**Lipids in stool of healthy omnivorous human donors (C8 LC-MS, positive ion mode)**

Lipids were extracted with isopropanol from stool homogenates of healthy adult fecal microbiota transplant donors eating an omnivorous diet and profiled by reversed-phase C8 chromatography in positive ion mode. Fecal lipids derive mainly from unabsorbed dietary fat, shed intestinal cells and bacteria.

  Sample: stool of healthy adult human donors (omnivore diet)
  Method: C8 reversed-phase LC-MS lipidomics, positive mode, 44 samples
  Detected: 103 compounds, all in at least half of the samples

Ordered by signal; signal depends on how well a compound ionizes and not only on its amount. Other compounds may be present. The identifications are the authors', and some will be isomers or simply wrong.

  TG 54:4
  TG 54:3
  TG 54:5
  TG 52:3
  TG 52:4
  TG 52:2
  TG 54:6
  MG 18:0
  CE 18:0
  DG 36:0
  TG 54:2
  TG 50:2
  DG 36:3
  DG 36:2
  TG 54:7
  LPE 20:0
  DG 36:4
  DG 34:0
  TG 52:0
  TG 52:5
  DG 34:2
  DG 34:1
  TG 50:1
  TG 56:4
  TG 52:1
  CE 18:2
  CE 18:1
  TG 56:3
  TG 56:2
  TG 50:3
  TG 50:0
  CE 20:3
  TG 54:1
  TG 56:5
  TG 54:8  seen in 42 of 44
  TG 48:0
  TG 53:2
  DG 36:1
  PE 34:2
  DG 30:0
  TG 52:6  seen in 41 of 44
  DG 32:0
  TG 53:3
  PC 34:1
  TG 44:1  seen in 29 of 44
  TG 50:4  seen in 43 of 44
  TG 48:2
  SM 34:1;O2
  TG 56:1
  TG 48:1
  PC 36:2
  Cer 18:1;O2/16:0
  CE 20:4
  PE 32:1
  DG 34:3
  PC 34:2
  CE 16:0
  LPC 16:0
  DG 32:1
  TG 51:2
  TG 46:0
  LPE 16:0
  TG 48:3  seen in 43 of 44
  CE 18:3  seen in 43 of 44
  MG 16:1
  TG 51:3
  LPC 18:0
  TG 56:6
  PE 36:2
  Cer 18:1;O2/22:0  seen in 42 of 44
  PC 36:3
  Sphingosine
  CE 22:6  seen in 43 of 44
  PC 32:0
  TG 46:1
  Cer 18:1;O2/24:0  seen in 40 of 44
  Cer 18:1;O2/24:1  seen in 40 of 44
  DG 32:2
  N-Oleoylethanolamine
  TG 44:0
  MG 14:1
  LPC 20:3  seen in 43 of 44
  SM with a 18:0 acyl chain  seen in 39 of 44
  TG 55:3  seen in 40 of 44
  PC 36:4  seen in 42 of 44
  TG 42:0  seen in 38 of 44
  Palmitoylethanolamide
  Linoleoyl ethanolamide  seen in 43 of 44
  TG 47:0  seen in 43 of 44
  PC 36:1  seen in 43 of 44
  LPC 18:1  seen in 39 of 44
  PE 34:0  seen in 41 of 44
  CE 16:1  seen in 42 of 44
  TG 44:2  seen in 38 of 44
  PE 32:0  seen in 33 of 44
  CE 22:4  seen in 40 of 44
  LPC 18:2  seen in 40 of 44
  7-Dehydrodesmosterol
  DG 38:4  seen in 28 of 44
  LPE 18:1  seen in 41 of 44
  CE 20:5  seen in 29 of 44
  CE 22:5  seen in 34 of 44
  LPE 18:0  seen in 31 of 44

Triacylglycerols with 52 to 54 total carbons, typical of dietary fats built from C16 and C18 fatty acids, rank highest, followed by the monoacylglycerol MG 18:0, cholesteryl esters and diacylglycerols. Membrane phospholipids such as PC 34:1 rank much lower.